**MYL12A (Myosin light chain 12A) in Chlorocebus sabaeus**

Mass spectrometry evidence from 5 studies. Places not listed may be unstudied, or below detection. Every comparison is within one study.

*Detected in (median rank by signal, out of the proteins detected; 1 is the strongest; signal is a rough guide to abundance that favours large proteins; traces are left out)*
Vero E6 cells (Chlorocebus sabaeus with Severe acute respiratory syndrome coronavirus 2) | #350 of 2900 (4 studies, 260 to 530)
COS-7 cells | #2000 of 7900 (1 study)
Vero E6 cells | #1800 of 4000 (1 study)